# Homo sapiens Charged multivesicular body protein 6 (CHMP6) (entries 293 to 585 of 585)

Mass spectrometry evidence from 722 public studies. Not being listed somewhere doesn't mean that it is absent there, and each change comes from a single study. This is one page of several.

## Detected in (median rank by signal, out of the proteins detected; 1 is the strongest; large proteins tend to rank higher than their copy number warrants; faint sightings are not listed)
gastric cancer cell lines [#3600 of 7500 (1 study)]
Caco-2 cells [#3200 of 6000 (2 studies, 2500 to 4000)]
A549 cells (Homo sapiens with Human adenovirus C serotype 5) [#3100 of 5600 (1 study)]
breast [#3400 of 6600 (2 studies, 3000 to 3800)]
HFFF-TERT fibroblasts (Homo sapiens with human cytomegalovirus) [#3600 of 7300 (1 study)]
kidney tubulointerstitium [#3500 of 6800 (1 study)]
Ramos cells [#3500 of 6700 (2 studies, 3100 to 3800)]
liver metastasis [#3500 of 7000 (1 study)]
skin [#3000 of 5000 (4 studies, 1700 to 3400)]
nasal mucosa [#2700 of 4000 (1 study)]
UT-7 cells [#3200 of 5900 (1 study)]
heart [#2800 of 4300 (2 studies, 2700 to 2900)]
SK-N-BE(2)-C cells [#2900 of 4700 (1 study)]
HEK293 cells [#3600 of 7200 (23 studies, middle half 2500 to 4300)]
MOLM-13 cells [#3700 of 7600 (2 studies, 3100 to 4300)]
K029A cells [#3500 of 6600 (1 study)]
hepatic stellate cells [#3400 of 6400 (1 study)]
MCF7 and T47D cells [#3700 of 7400 (1 study)]
colon mucosa [#2900 of 4600 (2 studies, 2800 to 3000)]
RKO cells [#3600 of 7300 (3 studies, 3100 to 4400)]
endothelial cells [#2800 of 4300 (1 study)]
carotid atherosclerotic plaque [#2800 of 4400 (1 study)]
prostate cancer organoids [#3600 of 7100 (1 study)]
HCT116 cells [#3500 of 6700 (16 studies, middle half 3400 to 4100)]
aortic smooth muscle cells [#3100 of 5300 (1 study)]
fibroblasts (Homo sapiens with human cytomegalovirus) [#3500 of 6600 (1 study)]
pericytes [#3500 of 6500 (1 study)]
medulloblastoma tumor [#4000 of 8300 (1 study)]
HEK293T cells [#3500 of 6300 (21 studies, middle half 2900 to 4100)]
Huh7 cells (Homo sapiens with Severe acute respiratory syndrome coronavirus 2) [#3800 of 7600 (1 study)]
placenta barrier model [#3700 of 7000 (1 study)]
melanoma [#3800 of 7300 (3 studies, 1700 to 3800)]
anterior lens capsule [#3200 of 5500 (1 study)]
A549 cells (Homo sapiens with Severe acute respiratory syndrome coronavirus 2) [#3400 of 6000 (2 studies, 3100 to 3700)]
BeWo b30 cells [#2800 of 4000 (1 study)]
A375 cells [#3400 of 6000 (10 studies, middle half 3200 to 4100)]
22Rv1 cells [#3400 of 6000 (4 studies, 2700 to 4500)]
HUVEC [#3600 of 6500 (5 studies, 2500 to 4000)]
SKM-1 cells [#3400 of 6000 (1 study)]
DLD-1 cells [#4200 of 8900 (3 studies, 3500 to 4400)]
EGI-1 cells [#3400 of 5800 (1 study)]
luminal progenitor cells [#3400 of 5800 (1 study)]
dermal lymphatic endothelial cells [#3000 of 4600 (1 study)]
MM.1S cells [#3400 of 5900 (5 studies, 3000 to 5000)]
MIA PaCa-2 cells [#3500 of 6100 (5 studies, 3000 to 4400)]
left atrium [#3300 of 5300 (1 study)]
mesenchymal stem cells [#3700 of 6800 (3 studies, 1100 to 4800)]
HFF-1 cells [#3300 of 5400 (3 studies, 1900 to 3600)]
DKFZ-BT66 cells [#3400 of 5700 (1 study)]
NALM-6 cells [#4100 of 8100 (1 study)]
umbilical vein endothelial cells [#3500 of 5900 (3 studies, 2700 to 4300)]
kidney tubules [#3200 of 5000 (1 study)]
medulloblastoma [#4000 of 7700 (2 studies, 3900 to 4000)]
iPSC-derived midbrain progenitor cells [#3700 of 6700 (1 study)]
VCaP cells [#3600 of 6300 (2 studies, 3300 to 3900)]
pancreatic tumor [#4100 of 8200 (2 studies, 3200 to 5000)]
choroid plexus organoids [#3600 of 6300 (1 study)]
OCI-AML2 cells [#3300 of 5200 (2 studies, 3100 to 3500)]
QBI-293 cells [#3800 of 7000 (1 study)]
SCC13 cells [#3000 of 4400 (1 study)]
B cells [#3000 of 4400 (2 studies, 1400 to 4700)]
THP-1 cells (Homo sapiens with Semliki Forest virus) [#3200 of 4900 (1 study)]
HL-60 cells [#3500 of 5700 (3 studies, 3400 to 3500)]
Calu-3 cells [#4000 of 7400 (2 studies, 3700 to 4200)]
embryonic stem cells [#4400 of 9000 (3 studies, 2400 to 5100)]
intestinal organoid monolayers (Homo sapiens with microbial community) [#3700 of 6300 (1 study)]
fibroblasts (Homo sapiens with Murine respirovirus) [#3900 of 7300 (1 study)]
induced neurons [#4000 of 7600 (3 studies, 2500 to 5000)]
foreskin fibroblasts [#4400 of 9000 (1 study)]
PLB-985 cells [#3600 of 5900 (1 study)]
Flp-In 293 cells [#4000 of 7700 (1 study)]
Burkitt lymphoma tumor [#3300 of 4900 (1 study)]
skin tumor [#3800 of 6500 (1 study)]
SNU-C5 cells [#4200 of 8000 (1 study)]
HEK293T cells (Homo sapiens with Severe acute respiratory syndrome coronavirus 2) [#3400 of 5200 (1 study)]
SIG-M5 cells [#3600 of 5800 (1 study)]
tumor-associated macrophages [#3200 of 4700 (2 studies, 1700 to 4700)]
SNU-C5 cells (Homo sapiens with Escherichia coli) [#4500 of 9100 (1 study)]
A-498 cells [#4100 of 7400 (1 study)]
NCI-H2030 cells [#3700 of 6200 (1 study)]
ML-2 cells [#3600 of 5800 (1 study)]
H4 cells [#3400 of 5100 (1 study)]
RCC4 cells [#3800 of 6300 (1 study)]
LP-1 cells [#4300 of 8100 (1 study)]
HEL cells [#3500 of 5500 (1 study)]
PC-3 cells [#4000 of 7200 (6 studies, 2500 to 4900)]
cardiac organoids [#3900 of 6600 (1 study)]
iPSC-derived astrocytes [#4000 of 6800 (4 studies, 1700 to 4700)]
UM-UC-3 cells [#3400 of 5200 (1 study)]
breast tumor [#3900 of 6700 (1 study)]
dermal microvascular endothelial cells [#3900 of 6700 (2 studies, 3500 to 4400)]
Merkel cell carcinoma xenograft tumor (Homo sapiens with Mus musculus) [#5000 of 11000 (1 study)]
A549-ACE2 cells (Homo sapiens with Severe acute respiratory syndrome coronavirus 2) [#3800 of 6000 (2 studies, 3700 to 3800)]
A549-ACE2 cells [#3800 of 6000 (2 studies, 3700 to 3900)]
LS1034 cells [#4300 of 7900 (1 study)]
KYSE-270 cells [#4400 of 8300 (1 study)]
NCI-H292 cells [#3800 of 6000 (1 study)]
differentiated neural progenitor cells [#3800 of 5900 (1 study)]
LNCaP cells [#3900 of 6400 (4 studies, 3800 to 5400)]
BE(2)-C cells [#4200 of 7400 (1 study)]
BT-549 cells [#4200 of 7200 (2 studies, 3500 to 4800)]
cultured cancer cells [#4500 of 8300 (1 study)]
patient-derived tumoroids [#4000 of 6600 (1 study)]
SKOV3-IP1 cells [#3900 of 6300 (1 study)]
SD-1 cells [#3700 of 5700 (1 study)]
MEL202 R625G-DEG cells [#4400 of 7900 (1 study)]
prostate cancer cells [#4500 of 8400 (2 studies, 4300 to 4800)]
SK-N-BE(2) cells (Homo sapiens with Human alphaherpesvirus 3) [#3700 of 5600 (1 study)]
OPM-2 cells [#4500 of 8100 (1 study)]
OCI-AML5 cells [#3800 of 5900 (1 study)]
Ewing sarcoma cells [#4200 of 7300 (1 study)]
HCT-15 cells [#3700 of 5400 (1 study)]
Calu-3 cells (Homo sapiens with Severe acute respiratory syndrome coronavirus 2) [#4300 of 7400 (3 studies, 3900 to 4700)]
enteroids [#4000 of 6300 (1 study)]
esophagus [#3900 of 5900 (2 studies, 3800 to 4000)]
renal proximal tubular epithelial cells [#4000 of 6400 (1 study)]
colorectal cancer organoids [#4000 of 6200 (1 study)]
SW480 cells [#4600 of 8500 (3 studies, 4500 to 5600)]
iPSC-derived cardiac cells [#4200 of 6800 (1 study)]
A549-ACE2 cells (Homo sapiens with Severe acute respiratory syndrome-related coronavirus) [#3800 of 5700 (1 study)]
SU.86.86 cells [#4500 of 7900 (1 study)]
ovarian clear cell carcinoma cells [#4000 of 6100 (1 study)]
iPSC-derived retinal pigment epithelium [#4400 of 7600 (1 study)]
SET-2 cells [#3900 of 5900 (1 study)]
VL-17A cells [#4000 of 6100 (1 study)]
tumor pericytes [#3800 of 5600 (1 study)]
naive T cells [#3800 of 5400 (1 study)]
induced hepatocytes [#3900 of 5900 (1 study)]
RS4;11 cells [#3900 of 5800 (1 study)]
peripheral blood AML blasts [#3800 of 5500 (1 study)]
1BR3-hTERT cells [#4400 of 7400 (1 study)]
LS174T cells [#4000 of 6000 (1 study)]
NCI-H660 cells [#5000 of 9500 (1 study)]
U1 cells (Homo sapiens with Human immunodeficiency virus 1) [#4200 of 6400 (1 study)]
LNCaP AI cells [#4300 of 6700 (1 study)]
HEL92.1.7 cells [#4000 of 5800 (1 study)]
iPSC-derived myoblasts [#4000 of 5700 (1 study)]
Huh7 cells (Homo sapiens with SARS coronavirus) [#4200 of 6500 (1 study)]
TEX cells [#4300 of 6800 (1 study)]
renal proximal tubular epithelial cells (Homo sapiens with BK polyomavirus) [#4200 of 6400 (1 study)]
SW620 cells [#4500 of 7200 (2 studies)]
BJ-5ta cells [#4200 of 6400 (1 study)]
lentoid bodies [#4900 of 8700 (1 study)]
U-937 cells [#4200 of 6100 (4 studies, 2100 to 4600)]
PSN1 cells [#5000 of 8900 (1 study)]
induced pluripotent stem cells [#4800 of 8000 (6 studies, 3600 to 5900)]
trophectoderm-like cells [#5000 of 8600 (1 study)]
cancer-associated fibroblasts [#4500 of 6700 (2 studies, 4100 to 4900)]
COR-L24 cells [#5100 of 8500 (1 study)]
HAP1 cells [#4800 of 7600 (3 studies, 4600 to 5900)]
SK-MEL-2 cells [#4600 of 6600 (1 study)]
embryoid bodies [#5500 of 9500 (1 study)]
iPSC-derived endothelial cells [#4700 of 6700 (1 study)]
Ishikawa cells [#4800 of 6800 (1 study)]
head and neck squamous cell carcinoma tumor [#5500 of 9200 (1 study)]
SW1463 cells [#5500 of 8600 (1 study)]
Caco-2 cells (Homo sapiens with Severe acute respiratory syndrome coronavirus 2) [#5100 of 7400 (1 study)]
HFFF-TERT fibroblasts (Homo sapiens with Human betaherpesvirus 5) [#5300 of 7800 (1 study)]
SEM cells [#5500 of 8100 (1 study)]
D283 Med cells [#6500 of 9600 (1 study)]

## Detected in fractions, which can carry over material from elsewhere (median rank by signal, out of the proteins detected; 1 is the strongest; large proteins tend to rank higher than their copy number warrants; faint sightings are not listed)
A549 cells, late endosomes (Homo sapiens with Influenza A virus) [#260 of 7200 (1 study)]
A549 cells, early endosomes (Homo sapiens with Influenza A virus) [#380 of 7400 (1 study)]
HEK293T cells, lysosomes [#270 of 2700 (1 study)]
P493-6 cells, membranes [#280 of 2700 (1 study)]
hippocampus, RIPA buffer extract [#360 of 4200 (1 study)]
hippocampus, lysis buffer extract [#410 of 4300 (1 study)]
LAPC-4 cells, extracellular vesicles [#540 of 5600 (1 study)]
urine, extracellular vesicles [#300 of 1600 (4 studies, 98 to 490)]
iPSC-derived astrocytes, extracellular vesicles [#440 of 3600 (1 study)]
umbilical vein endothelial cells, mitochondria [#400 of 2900 (1 study)]
ARPE-19 cells, late endosomes [#380 of 2400 (1 study)]
seminal plasma, extracellular vesicles [#360 of 2200 (1 study)]
rhabdomyosarcoma cells, membranes [#590 of 4500 (1 study)]
iPSC-derived astrocytes, extracellular vesicles (Homo sapiens with JC polyomavirus) [#580 of 3600 (1 study)]
SH-SY5Y cells, plasma membrane [#660 of 4600 (1 study)]
SHEP21N cells, membranes [#570 of 3200 (1 study)]
NLF cells, plasma membrane [#690 of 4300 (1 study)]
THP-1 macrophages, lipid droplets [#420 of 1600 (1 study)]
IMR-5 cells, plasma membrane [#750 of 4500 (1 study)]
glioblastoma cells, mitochondria-associated membranes [#990 of 7500 (1 study)]
MDA-MB-231 cells, extracellular vesicles [#540 of 2100 (1 study)]
retina, RIPA buffer extract [#810 of 4600 (1 study)]
Jurkat cells, extracellular vesicles [#760 of 3600 (1 study)]
NBL-S cells, plasma membrane [#890 of 4800 (1 study)]
ARPE-19 cells, early endosomes [#650 of 2600 (1 study)]
MCF10A cells, extracellular vesicles [#610 of 2100 (1 study)]
amniotic fluid, extracellular vesicles [#800 of 3400 (3 studies, 550 to 1300)]
myoblasts, membranes [#760 of 3000 (1 study)]
SK-N-BE(2)-C cells, plasma membrane [#990 of 4900 (1 study)]
MRC-5 cells, membranes [#780 of 2800 (1 study)]
neuroblastoma xenograft, plasma membrane [#970 of 4300 (1 study)]
NGP cells, plasma membrane [#1100 of 5500 (1 study)]
retina, lysis buffer extract [#1000 of 4400 (1 study)]
SK-N-AS cells, plasma membrane [#1000 of 4400 (1 study)]
Kelly cells, plasma membrane [#910 of 3400 (1 study)]
brain white matter, myelin [#1100 of 4600 (1 study)]
MDA-MB-231 cells, membranes [#1100 of 4300 (1 study)]
induced pluripotent stem cells, mitochondria-enriched membranes [#990 of 3300 (1 study)]
IMR-90 cells, insoluble fraction [#1500 of 7300 (1 study)]
NB-EBC1 cells, plasma membrane [#1300 of 5000 (1 study)]
IMR-90 cells, soluble fraction [#2000 of 7100 (1 study)]

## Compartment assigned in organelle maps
plasma membrane (UniProt gives endomembrane system and endosome membrane) [U2OS cells, fibroblasts, liver, HEK293 cells, iNeurons, A549 cells]
cytoplasm (UniProt gives endomembrane system and endosome membrane) [MRC-5 cells, fibroblasts]

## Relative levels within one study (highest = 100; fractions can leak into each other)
KG-1 cells 100, ME-1 cells 96, Mono-Mac-6 cells 84, EOL-1 cells 73, down to HEL92.1.7 cells 31
SK-MEL-1 cells 100, SH-4 cells 81, SK-MEL-3 cells 49, G-361 cells 46, down to A375 cells 33
COG-LL-355h cells 100, MOLT-3 cells 92, COG-LL-402h cells 87, ALL-SIL cells 81, down to RCH-ACV cells 35
TALL-104 cells 100, MOLT-3 cells 84, CCRF-HSB-2 cells 80, ALL-SIL cells 79, down to HPB-ALL cells 45
TT cells 100, KYSE-270 cells 55, SU.86.86 cells 49, COR-L24 cells 43
SK-N-AS cells 100, Jurkat cells 64, CAL-33 cells 60, HEK293T cells 44
skull 100, vertebra 81, pelvis 48
HLE cells 100, SNU-387 cells 83, HLF cells 60, HepG2 cells 54, down to HuH-1 cells 28
LPS141 cells 100, BLM cells 69, Jurkat cells 66, MCF7 cells 52, down to SK-MEL-147 cells 43
HLE cells 100, SNU-387 cells 83, HLF cells 59, PH5CH-LTm cells 58, down to HuH-1 cells 28
GIN8 cells membranes 100, GIN28 cells membranes 87, GIN31 cells membranes 40, astrocytes membranes 39
fractions of HEK293T cells: REEP5-positive ER membrane vesicles 100, microsomes 67, whole 28

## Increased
gemcitabine (20 nM, 24 h) vs untreated, in human A375 melanoma cells: 1.8× (n=3)
gefitinib (48 h) vs untreated, both with control siRNA, in human A431 epidermoid carcinoma cells: 1.4× (n=3)
osteogenic induction for 14 days vs growth medium (day 0), control shRNA cells, in human ASC/TERT1 adipose-derived mesenchymal stem cells carrying a control shRNA vector: 1.7× (n=3)
hESC-macrophage engraftment vs no macrophages, day 3, in engineered cardiac microtissues from human embryonic stem cell-derived cardiomyocytes and fibroblasts: 2× (n=7)
hESC-macrophage engraftment vs no macrophages, day 14, in engineered cardiac microtissues from human embryonic stem cell-derived cardiomyocytes and fibroblasts: 1.6× (n=9)
day 25 vs day 0 of differentiation, in human cerebral organoids derived from stem cells: 2.4× (n=4)
day 43 vs day 0 of differentiation, in human cerebral organoids derived from stem cells: 2.3× (n=4)
day 70 vs day 0 of differentiation, in human cerebral organoids derived from stem cells: 3.4× (n=4)
day 120 vs day 0 of differentiation, in human cerebral organoids derived from stem cells: 3.3× (n=4)
cortical organoids (IDMA medium) vs undifferentiated iPSCs, in 10-week cortical organoids differentiated from human induced pluripotent stem cells vs human induced pluripotent stem cells (UCLiOO017-A-1 line): 6.4× (n=3)
cortical organoids (BrainPhys medium) vs undifferentiated iPSCs, in 10-week cortical organoids differentiated from human induced pluripotent stem cells vs human induced pluripotent stem cells (UCLiOO017-A-1 line): 3.8× (n=3)
14 days of differentiation (PBS) vs undifferentiated, in human neural stem cells differentiated in culture for 14 days vs human neural stem cells in culture: 2.1× (n=3)
chronic heat stress 39 °C for 1 day vs 37 °C, Hsp90α knockout, in human HEK293T cells: 2.2× (n=3)
chronic heat stress 39 °C for 4 days vs 37 °C, Hsp90α knockout, in human HEK293T cells: 2.7× (n=3)
cysteine-free medium vs complete medium (24 h), in human HEK293T cells: 1.8× (n=4)
MG132 vs DMSO in complete medium, in human HEK293T cells: 1.9× (n=4)
MG132 vs DMSO in cysteine-free medium, in human HEK293T cells: 2× (n=4)
Ngn2-induced neurons (18 days) vs hiPSCs, in human hiPSC-derived Ngn2-induced neurons vs human hiPSCs: 2.5× (n=2)
day 14 of neuronal induction vs undifferentiated iPSCs, in human iPSC-derived cells carrying doxycycline-inducible NGN2, cultured feeder-free: 2× (n=3)
day 17 of differentiation vs day 0, in human induced pluripotent stem cells differentiated into keratinocytes in culture: 1.5× (n=5)
day 7 of neuronal differentiation vs undifferentiated iPSCs, in human KOLF2.1J iPSCs differentiated into neurons in culture: 2.1× (n=5)
day 10 of neuronal differentiation vs undifferentiated iPSCs, in human KOLF2.1J iPSCs differentiated into neurons in culture: 2.2× (n=5)
day 14 of neuronal differentiation vs undifferentiated iPSCs, in human KOLF2.1J iPSCs differentiated into neurons in culture: 2.5× (n=5)
day 21 of neuronal differentiation vs undifferentiated iPSCs, in human KOLF2.1J iPSCs differentiated into neurons in culture: 3.4× (n=5)
day 28 of neuronal differentiation vs undifferentiated iPSCs, in human KOLF2.1J iPSCs differentiated into neurons in culture: 4.9× (n=5)
day 7 of differentiation vs day 0 iPSCs, in human Ff-I01 iPSCs differentiated into hepatocyte-like cells in 2D culture: 1.6× (n=3)
day 9 of differentiation vs day 0 iPSCs, in human Ff-I01 iPSCs differentiated into hepatocyte-like cells in 2D culture: 1.7× (n=3)
day 11 of differentiation vs day 0 iPSCs, in human Ff-I01 iPSCs differentiated into hepatocyte-like cells in 2D culture: 1.9× (n=3)
day 13 of differentiation vs day 0 iPSCs, in human Ff-I01 iPSCs differentiated into hepatocyte-like cells in 2D culture: 2.1× (n=3); this study has 2 more such comparisons
apical-out suspension culture vs Matrigel culture, both in differentiation medium for 6 days, in human jejunal enteroids derived from adult stem cells: 1.7× (n=4)
MYLIP knockdown vs non-targeting control, in lysosomes isolated by Lyso-IP from human K562 CRISPRi cells (total lysosomal extract): 1.5× (n=3)
day 34 vs day 22 of differentiation, in kidney organoids differentiated from human induced pluripotent stem cells: 2.2× (n=3)
co-culture with neural progenitor cells vs spheroids alone, in human MCF-7 breast cancer cells FACS-sorted from 3D spheroids: 1.3× (n=4)
STARD7 shRNA knockdown vs control shRNA, in human MCF7 breast cancer cells: 1.6× (n=3)
formalin-fixed paraffin-embedded vs fresh frozen preservation, in WHO grade I meningioma tumour tissue from patients: 1.7× (n=8)
100 nM crenolanib vs DMSO control, in extracellular vesicles secreted by human MOLM-14 acute myeloid leukemia cells: 1.5× (n=3)
10 nM crenolanib plus 50 nM HPI-1 vs DMSO control, in extracellular vesicles secreted by human MOLM-14 acute myeloid leukemia cells: 1.3× (n=3)
DOT1L inhibitor plus EZH2 inhibitor vs DMSO, in human OCI-Ly18 diffuse large B cell lymphoma cells: 1.5× (n=4)
500 nM brequinar (7 days) vs DMSO, in human PaTu-8902 pancreatic cancer cells: 1.5× (n=3)
PC3 prostate cancer cells vs benign RWPE-1 cells, both in MEM, in human PC3 prostate cancer cells vs human RWPE-1 benign prostate epithelial cells: 1.6× (n=3)
day 3 vs day 0 of neuronal induction, 2D culture, in human ReNcell neural stem cells differentiated into neurons: 1.4× (n=2)
day 8 vs day 0 of neuronal induction, 2D culture, in human ReNcell neural stem cells differentiated into neurons: 1.7× (n=2)
day 18 vs day 0 of neuronal induction, 2D culture, in human ReNcell neural stem cells differentiated into neurons: 1.4× (n=2)
retinoic acid in 10% FBS for 6 days vs undifferentiated, in human SH-SY5Y neuroblastoma cells: 1.8× (n=3)
MVA infection (12 h) vs mock-infected (12 h), in PMA-differentiated human THP-1 macrophages: 1.3× (n=2)

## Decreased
adrenocortical tumour vs normal adrenal tissue, in adrenal gland tissue from children: 1.5× (n=32)
TGS1 knockdown vs control shRNA, in human acute myeloid leukaemia cells: 1.8× (n=3)
DZNep vs vehicle, mock-infected, in primary normal human bronchial epithelial cells (NHBE) grown in culture: quantified only in mock vehicle (n=6)
SARS-CoV infection vs mock, both vehicle-treated, in primary normal human bronchial epithelial cells (NHBE) grown in culture: quantified only in mock vehicle (n=6)
STIL vs FOXJ1-negative epithelium, in laser-microdissected epithelial cells from human fallopian tube lesions and high-grade serous carcinoma: 2× (n=8)
invasive carcinoma vs FOXJ1-negative epithelium, in laser-microdissected epithelial cells from human fallopian tube lesions and high-grade serous carcinoma: 1.9× (n=6)
GTPBP8 knockout vs wild type, in mitochondria isolated from human HEK293 cells: 2.5× (n=3)
25 µM mitragynine (24 h) vs DMSO vehicle, in human HT-29 colorectal adenocarcinoma cells: 3.2× (n=5)
50 µM mitragynine (24 h) vs DMSO vehicle, in human HT-29 colorectal adenocarcinoma cells: 2.1× (n=5)
iPSC 201B7 vs parental dermal fibroblasts, in human induced pluripotent stem cells 201B7 vs human dermal fibroblasts HDF1388 in culture: 2.4× (n=3)
JC polyomavirus infection (day 21) vs mock infection, in small extracellular vesicles from the supernatant of human iPSC-derived astrocytes: 1.7× (n=4)
passage 0 vs day 17 of differentiation, in human induced pluripotent stem cells differentiated into keratinocytes in culture: 1.9× (n=5)
palbociclib (7 days) vs DMSO, in serum-containing medium, in human MDA-MB-231 breast cancer cells: 1.4× (n=2)
palbociclib (7 days) vs DMSO, serum-free medium for the last 24 h, in human MDA-MB-231 breast cancer cells: 1.5× (n=3)
sotorasib (5 days) vs DMSO, in human pancreatic ductal adenocarcinoma cells: 1.6× (n=3)
50 nM IMP1088 for 18 h vs DMSO, in membrane protein fraction (Triton X-114 detergent phase) of human SHEP21N neuroblastoma cells: 2× (n=3)

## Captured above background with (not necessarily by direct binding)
anti-USP15 IP vs IgG IP, both after mitomycin C, in immunoprecipitates from human MV4-11 acute myeloid leukemia cells: 3× (n=3)

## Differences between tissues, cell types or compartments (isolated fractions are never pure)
late vs early endosomes, infected without amphotericin B, in Homo sapiens A549 cells: 2× higher (n=3)
membrane/organelle fraction vs cytosol, resting cells, in Homo sapiens CD4+ T cells: 2.3× higher (n=3)
epithelium overlying fibroblastic foci vs IPF alveoli, in laser-capture microdissected formalin-fixed lung tissue from humans: 1.6× lower (n=11)
foreskin fibroblasts vs H9 embryonic stem cells, in Homo sapiens: 1.5× higher (n=3)
foreskin fibroblasts vs HS980 embryonic stem cells, in Homo sapiens: 1.5× higher (n=3)
nuclear fraction vs cytoplasmic fraction, in Homo sapiens HEK293F cells: quantified only in cytoplasm input (n=4)
microsomes vs cell lysate, in human HEK293T cells expressing cleavable epitope-tagged REEP5: 2.3× higher (n=3)
microsomes vs cell lysate, in human HEK293T cells expressing cleavable epitope-tagged SEC61b: 1.8× higher (n=3)
HLE cells vs PH5CH hepatocytes, in Homo sapiens: 2.1× higher (n=3)
100,000 g pellet vs 10,000 g pellet, in extracellular vesicles from conditioned medium of human Jurkat cells: 4.9× higher (n=3)
monocytes vs CD8+ T cells, in Homo sapiens: 2.8× higher (n=4)
stroma vs tumor epithelium, in Homo sapiens: 2.6× higher (n=15)
skull vs pelvis, in Homo sapiens: 1.7× higher (n=15)
white matter vs cortex in control brain, in laser-microdissected formalin-fixed post-mortem human brain tissue: 2.2× higher (n=3)

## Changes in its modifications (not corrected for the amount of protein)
T130 phosphorylation (Q96FZ7): DYRK1A(WT)-SFB overexpression vs parental, in human RPE-1 retinal pigment epithelial cells: 1.4× higher (n=4)
T130 phosphorylation (Q96FZ7): kinase-dead DYRK1A(K188R)-SFB vs wild-type DYRK1A-SFB overexpression, in human RPE-1 retinal pigment epithelial cells: 2.1× lower (n=4)